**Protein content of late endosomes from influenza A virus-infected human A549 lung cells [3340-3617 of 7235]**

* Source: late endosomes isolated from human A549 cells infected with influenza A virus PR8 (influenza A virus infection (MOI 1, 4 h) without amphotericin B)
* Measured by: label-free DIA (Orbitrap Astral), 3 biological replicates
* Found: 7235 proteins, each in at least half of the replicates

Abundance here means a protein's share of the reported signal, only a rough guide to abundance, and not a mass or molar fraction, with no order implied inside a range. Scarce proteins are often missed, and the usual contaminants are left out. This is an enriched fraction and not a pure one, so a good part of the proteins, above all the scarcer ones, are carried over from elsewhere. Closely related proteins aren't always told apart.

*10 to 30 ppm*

| Gene | Name |
| --- | --- |
| ABHD17A | Alpha/beta hydrolase domain-containing protein 17A |
| ABHD5 | 1-acylglycerol-3-phosphate O-acyltransferase ABHD5 |
| ACAD9 | Complex I assembly factor ACAD9, mitochondrial |
| ACIN1 | Apoptotic chromatin condensation inducer in the nucleus |
| ACTR1A | Alpha-centractin |
| ACY1 | Aminoacylase-1 |
| ADGRL1 | Adhesion G protein-coupled receptor L1 |
| ADIPOR1 | Adiponectin receptor protein 1 |
| AIFM1 | Apoptosis-inducing factor 1, mitochondrial |
| ALDH4A1 | Delta-1-pyrroline-5-carboxylate dehydrogenase, mitochondrial |
| ALG11 | GDP-Man:Man(3)GlcNAc(2)-PP-Dol alpha-1,2-mannosyltransferase |
| ANKHD1 | Ankyrin repeat and KH domain-containing protein 1 |
| ANKRD26 | Ankyrin repeat domain-containing protein 26 |
| ANTXR2 | Anthrax toxin receptor 2 |
| AP4E1 | AP-4 complex subunit epsilon-1 |
| AP5M1 | AP-5 complex subunit mu-1 |
| ARHGAP17 | Rho GTPase-activating protein 17 |
| ARHGAP21 | Rho GTPase-activating protein 21 |
| ARHGEF10 | Rho guanine nucleotide exchange factor 10 |
| ARHGEF7 | Rho guanine nucleotide exchange factor 7 |
| ARL4C | ADP-ribosylation factor-like protein 4C |
| ASCC3 | Activating signal cointegrator 1 complex subunit 3 |
| ATP11B | Phospholipid-transporting ATPase IF |
| ATP6V0A4 | V-type proton ATPase 116 kDa subunit a 4 |
| B4GALNT1 | Beta-1,4 N-acetylgalactosaminyltransferase 1 |
| B9D2 | B9 domain-containing protein 2 |
| BAZ1B | Tyrosine-protein kinase BAZ1B |
| BCAS2 | Pre-mRNA-splicing factor SPF27 |
| BCAT2 | Branched-chain-amino-acid aminotransferase, mitochondrial |
| BCL2L13 | Bcl-2-like protein 13 |
| BEGAIN | Brain-enriched guanylate kinase-associated protein |
| BID | BH3-interacting domain death agonist |
| BLOC1S3 | Biogenesis of lysosome-related organelles complex 1 subunit 3 |
| C1orf43 | Protein C1orf43 |
| C6orf89 | Bombesin receptor-activated protein C6orf89 |
| CA2 | Carbonic anhydrase 2 |
| CASKIN2 | Caskin-2 |
| CAST | Calpastatin |
| CBX5 | Chromobox protein homolog 5 |
| CCAR1 | Cell division cycle and apoptosis regulator protein 1 |
| CCDC50 | Coiled-coil domain-containing protein 50 |
| CDC23 | Cell division cycle protein 23 homolog |
| CDH11 | Cadherin-11 |
| CDK9 | Cyclin-dependent kinase 9 |
| CIAPIN1 | Anamorsin |
| CLDND1 | Claudin domain-containing protein 1 |
| CMBL | Carboxymethylenebutenolidase homolog |
| CMPK1 | UMP-CMP kinase |
| COG5 | Conserved oligomeric Golgi complex subunit 5 |
| COX7A2L | Cytochrome c oxidase subunit 7A2-like, mitochondrial |
| CPQ | Carboxypeptidase Q |
| CPSF6 | Cleavage and polyadenylation specificity factor subunit 6 |
| CRELD1 | Protein disulfide isomerase CRELD1 |
| CSNK1G1 | Casein kinase I isoform gamma-1 |
| CSNK2A2 | Casein kinase II subunit alpha' |
| CSRP2 | Cysteine and glycine-rich protein 2 |
| CTDSP2 | Carboxy-terminal domain RNA polymerase II polypeptide A small phosphatase 2 |
| CTDSPL | CTD small phosphatase-like protein |
| CUL4A | Cullin-4A |
| DAAM1 | Disheveled-associated activator of morphogenesis 1 |
| DDX18 | ATP-dependent RNA helicase DDX18 |
| DDX3Y | ATP-dependent RNA helicase DDX3Y |
| DHX29 | ATP-dependent RNA helicase DHX29 |
| DNAH9 | Dynein axonemal heavy chain 9 |
| DNAJC25 | DnaJ homolog subfamily C member 25 |
| DPP9 | Dipeptidyl peptidase 9 |
| DPYSL3 | Dihydropyrimidinase-related protein 3 |
| DRG1 | Developmentally-regulated GTP-binding protein 1 |
| DUSP12 | Dual specificity protein phosphatase 12 |
| EIF2A | Eukaryotic translation initiation factor 2A |
| EPS15L1 | Epidermal growth factor receptor substrate 15-like 1 |
| ERF | ETS domain-containing transcription factor ERF |
| ETFDH | Electron transfer flavoprotein-ubiquinone oxidoreductase, mitochondrial |
| EXOC6B | Exocyst complex component 6B |
| EXOSC6 | Exosome complex component MTR3 |
| FAM98A | Protein FAM98A |
| FAM98B | Protein FAM98B |
| FAT3 | Protocadherin Fat 3 |
| FBP2 | Fructose-1,6-bisphosphatase isozyme 2 |
| FBXO2 | F-box only protein 2 |
| FKBP7 | Peptidyl-prolyl cis-trans isomerase FKBP7 |
| FKRP | Ribitol 5-phosphate transferase FKRP |
| FNTA | Protein farnesyltransferase/geranylgeranyltransferase type-1 subunit alpha |
| FOCAD | Focadhesin |
| GALE | UDP-glucose 4-epimerase |
| GALNT10 | Polypeptide N-acetylgalactosaminyltransferase 10 |
| GLMP | Glycosylated lysosomal membrane protein |
| GNPDA2 | Glucosamine-6-phosphate deaminase 2 |
| GPKOW | G-patch domain and KOW motifs-containing protein |
| HADH | Hydroxyacyl-coenzyme A dehydrogenase, mitochondrial |
| HEG1 | Protein HEG homolog 1 |
| HERPUD1 | Homocysteine-responsive endoplasmic reticulum-resident ubiquitin-like domain member 1 protein |
| HPS1 | BLOC-3 complex member HPS1 |
| HSPA14 | Heat shock 70 kDa protein 14 |
| HTRA1 | Serine protease HTRA1 |
| IDI1 | Isopentenyl-diphosphate Delta-isomerase 1 |
| IQSEC2 | IQ motif and SEC7 domain-containing protein 2 |
| IRF3 | Interferon regulatory factor 3 |
| ISOC1 | Isochorismatase domain-containing protein 1 |
| ITPK1 | Inositol-tetrakisphosphate 1-kinase |
| ITSN2 | Intersectin-2 |
| KANK1 | KN motif and ankyrin repeat domain-containing protein 1 |
| KAT7 | Histone acetyltransferase KAT7 |
| KCTD5 | BTB/POZ domain-containing protein KCTD5 |
| KIAA1549 | UPF0606 protein KIAA1549 |
| KIAA1549L | UPF0606 protein KIAA1549L |
| KIAA2013 | Uncharacterized protein KIAA2013 |
| KIF14 | Kinesin-like protein KIF14 |
| KIF2A | Kinesin-like protein KIF2A |
| KNTC1 | Kinetochore-associated protein 1 |
| KXD1 | KxDL motif-containing protein 1 |
| LIG3 | DNA ligase 3 |
| LPAR1 | Lysophosphatidic acid receptor 1 |
| LRBA | Lipopolysaccharide-responsive and beige-like anchor protein |
| LRIG3 | Leucine-rich repeats and immunoglobulin-like domains protein 3 |
| LUZP1 | Leucine zipper protein 1 |
| MAGED2 | Melanoma-associated antigen D2 |
| MAGOHB | Protein mago nashi homolog 2 |
| MAN2A2 | Alpha-mannosidase 2x |
| MAP2K6 | Dual specificity mitogen-activated protein kinase kinase 6 |
| MARK3 | MAP/microtubule affinity-regulating kinase 3 |
| MBTPS1 | Membrane-bound transcription factor site-1 protease |
| MCAT | Malonyl-CoA-acyl carrier protein transacylase, mitochondrial |
| MCM7 | DNA replication licensing factor MCM7 |
| MCOLN2 | Mucolipin-2 |
| MCTS1 | Malignant T-cell-amplified sequence 1 |
| MDFIC | MyoD family inhibitor domain-containing protein |
| MDN1 | Midasin |
| MGAT5 | Alpha-1,6-mannosylglycoprotein 6-beta-N-acetylglucosaminyltransferase A |
| MON2 | Protein MON2 homolog |
| MPG | DNA-3-methyladenine glycosylase |
| MRPS5 | Small ribosomal subunit protein uS5m |
| MTHFS | 5-formyltetrahydrofolate cyclo-ligase |
| MTX2 | Metaxin-2 |
| MYCBP | c-Myc-binding protein |
| NAA15 | N-alpha-acetyltransferase 15, NatA auxiliary subunit |
| NAA50 | N-alpha-acetyltransferase 50 |
| NACC1 | Nucleus accumbens-associated protein 1 |
| NCK1 | SH2/SH3 adapter protein NCK1 |
| NCOR2 | Nuclear receptor corepressor 2 |
| NDRG2 | Protein NDRG2 |
| NDUFB5 | NADH dehydrogenase [ubiquinone] 1 beta subcomplex subunit 5, mitochondrial |
| NDUFV2 | NADH dehydrogenase [ubiquinone] flavoprotein 2, mitochondrial |
| NF2 | Merlin |
| NOP2 | 28S rRNA (cytosine(4447)-C(5))-methyltransferase |
| NOTCH1 | Neurogenic locus notch homolog protein 1 |
| NOTCH3 | Neurogenic locus notch homolog protein 3 |
| NSD3 | Histone-lysine N-methyltransferase NSD3 |
| NSUN2 | RNA cytosine C(5)-methyltransferase NSUN2 |
| NT5DC2 | 5'-nucleotidase domain-containing protein 2 |
| NUDT9 | ADP-ribose pyrophosphatase, mitochondrial |
| NUP107 | Nuclear pore complex protein Nup107 |
| NUP133 | Nuclear pore complex protein Nup133 |
| NUP153 | Nuclear pore complex protein Nup153 |
| NUP85 | Nuclear pore complex protein Nup85 |
| NXF1 | Nuclear RNA export factor 1 |
| OCIAD1 | OCIA domain-containing protein 1 |
| OCRL | Inositol polyphosphate 5-phosphatase OCRL |
| PAFAH1B2 | Platelet-activating factor acetylhydrolase IB subunit alpha2 |
| PAIP1 | Polyadenylate-binding protein-interacting protein 1 |
| PAK2 | Serine/threonine-protein kinase PAK 2 |
| PDCD4 | Programmed cell death protein 4 |
| PDE6D | Retinal rod rhodopsin-sensitive cGMP 3',5'-cyclic phosphodiesterase subunit delta |
| PELO | Protein pelota homolog |
| PIKFYVE | 1-phosphatidylinositol 3-phosphate 5-kinase |
| PKD2 | Polycystin-2 |
| PLEKHA7 | Pleckstrin homology domain-containing family A member 7 |
| PLXDC2 | Plexin domain-containing protein 2 |
| PM20D2 | Xaa-Arg dipeptidase |
| PNKP | Bifunctional polynucleotide phosphatase/kinase |
| POLD4 | DNA polymerase delta subunit 4 |
| PON3 | Serum paraoxonase/lactonase 3 |
| PPFIA1 | Liprin-alpha-1 |
| PPIL1 | Peptidyl-prolyl cis-trans isomerase-like 1 |
| PPP3CC | Serine/threonine-protein phosphatase 2B catalytic subunit gamma isoform |
| PRIM1 | DNA primase small subunit |
| PRMT1 | Protein arginine N-methyltransferase 1 |
| PSMB10 | Proteasome subunit beta type-10 |
| PSMD9 | 26S proteasome non-ATPase regulatory subunit 9 |
| Q59GI5 | dynamin GTPase |
| RAB39B | Ras-related protein Rab-39B |
| RABEP2 | Rab GTPase-binding effector protein 2 |
| RABGEF1 | Rab5 GDP/GTP exchange factor |
| RABL6 | Rab-like protein 6 |
| RAF1 | RAF proto-oncogene serine/threonine-protein kinase |
| RAP1GDS1 | Rap1 GTPase-GDP dissociation stimulator 1 |
| RAPGEF6 | Rap guanine nucleotide exchange factor 6 |
| RASA1 | Ras GTPase-activating protein 1 |
| RCC1 | Regulator of chromosome condensation |
| RCL1 | RNA 3'-terminal phosphate cyclase-like protein |
| RICTOR | Rapamycin-insensitive companion of mTOR |
| RINT1 | RAD50-interacting protein 1 |
| RPA2 | Replication protein A 32 kDa subunit |
| RPS21 | Small ribosomal subunit protein eS21 |
| RPS6KA3 | Ribosomal protein S6 kinase alpha-3 |
| RRP12 | RRP12-like protein |
| RUSF1 | RUS family member 1 |
| RXYLT1 | Ribitol-5-phosphate xylosyltransferase 1 |
| SCRN1 | Secernin-1 |
| SCRN2 | Secernin-2 |
| SEPTIN8 | Septin-8 |
| SH3BGRL3 | SH3 domain-binding glutamic acid-rich-like protein 3 |
| SH3GLB2 | Endophilin-B2 |
| SHMT1 | Serine hydroxymethyltransferase, cytosolic |
| SLAIN2 | SLAIN motif-containing protein 2 |
| SLC19A3 | Thiamine transporter 2 |
| SLC45A1 | Proton-associated sugar transporter A |
| SLC4A4 | Electrogenic sodium bicarbonate cotransporter 1 |
| SLMAP | Sarcolemmal membrane-associated protein |
| SLTM | SAFB-like transcription modulator |
| SMARCB1 | SWI/SNF-related matrix-associated actin-dependent regulator of chromatin subfamily B member 1 |
| SMN1 | Survival motor neuron protein |
| SMPDL3B | Acid sphingomyelinase-like phosphodiesterase 3b |
| SMURF2 | E3 ubiquitin-protein ligase SMURF2 |
| SMYD5 | Protein-lysine N-trimethyltransferase SMYD5 |
| SNW1 | SNW domain-containing protein 1 |
| SNX29 | Sorting nexin-29 |
| SPAG1 | Sperm-associated antigen 1 |
| SPTBN2 | Spectrin beta chain, non-erythrocytic 2 |
| SRGAP2 | SLIT-ROBO Rho GTPase-activating protein 2 |
| SRGN | Serglycin |
| SSB | Lupus La protein |
| STK24 | Serine/threonine-protein kinase 24 |
| SYT7 | Synaptotagmin-7 |
| TAB1 | TGF-beta-activated kinase 1 and MAP3K7-binding protein 1 |
| TACC2 | Transforming acidic coiled-coil-containing protein 2 |
| TAGLN | Transgelin |
| TAPT1 | Transmembrane anterior posterior transformation protein 1 homolog |
| TGFBRAP1 | Transforming growth factor-beta receptor-associated protein 1 |
| TIAL1 | Nucleolysin TIAR |
| TIMM13 | Mitochondrial import inner membrane translocase subunit Tim13 |
| TIMM44 | Mitochondrial import inner membrane translocase subunit TIM44 |
| TMCO3 | Transmembrane and coiled-coil domain-containing protein 3 |
| TMEM160 | Transmembrane protein 160 |
| TMEM68 | DGAT1/2-independent enzyme synthesizing storage lipids |
| TMSB10 | Thymosin beta-10 |
| TOMM22 | Mitochondrial import receptor subunit TOM22 homolog |
| TOMM34 | Mitochondrial import receptor subunit TOM34 |
| TOMM40L | Mitochondrial import receptor subunit TOM40B |
| TPMT | Thiopurine S-methyltransferase |
| TPX2 | Targeting protein for Xklp2 |
| TRAPPC6A | Trafficking protein particle complex subunit 6A |
| TRIM3 | Tripartite motif-containing protein 3 |
| TRIP11 | Thyroid receptor-interacting protein 11 |
| TRIP12 | E3 ubiquitin-protein ligase TRIP12 |
| TRIR | Telomerase RNA component interacting RNase |
| TSKU | Tsukushi |
| TST | Thiosulfate sulfurtransferase |
| UBE2G1 | Ubiquitin-conjugating enzyme E2 G1 |
| UFSP2 | Ufm1-specific protease 2 |
| UGGT2 | UDP-glucose:glycoprotein glucosyltransferase 2 |
| UGT8 | 2-hydroxyacylsphingosine 1-beta-galactosyltransferase |
| ULBP2 | UL16-binding protein 2 |
| UMAD1 | UBAP1-MVB12-associated (UMA)-domain containing protein 1 |
| USE1 | Vesicle transport protein USE1 |
| USP15 | Ubiquitin carboxyl-terminal hydrolase 15 |
| USP6NL | USP6 N-terminal-like protein |
| VAMP3 | Vesicle-associated membrane protein 3 |
| VANGL2 | Vang-like protein 2 |
| VCPIP1 | Deubiquitinating protein VCPIP1 |
| VMP1 | Vacuole membrane protein 1 |
| VPS33B | Vacuolar protein sorting-associated protein 33B |
| VPS51 | Vacuolar protein sorting-associated protein 51 homolog |
| VPS52 | Vacuolar protein sorting-associated protein 52 homolog |
| VRK2 | Serine/threonine-protein kinase VRK2 |
| WARS1 | Tryptophan--tRNA ligase, cytoplasmic |
| WASF2 | Actin-binding protein WASF2 |
| WASL | Actin nucleation-promoting factor WASL |
| WDR7 | WD repeat-containing protein 7 |
| WDR82 | WD repeat-containing protein 82 |
| WWOX | WW domain-containing oxidoreductase |
| WWP1 | NEDD4-like E3 ubiquitin-protein ligase WWP1 |
| YME1L1 | ATP-dependent zinc metalloprotease YME1L1 |
| ZFP91 | E3 ubiquitin-protein ligase ZFP91 |
| ZFYVE1 | Zinc finger FYVE domain-containing protein 1 |
| ZNF326 | DBIRD complex subunit ZNF326 |
| ZNF512 | Zinc finger protein 512 |
| ZNF638 | Zinc finger protein 638 |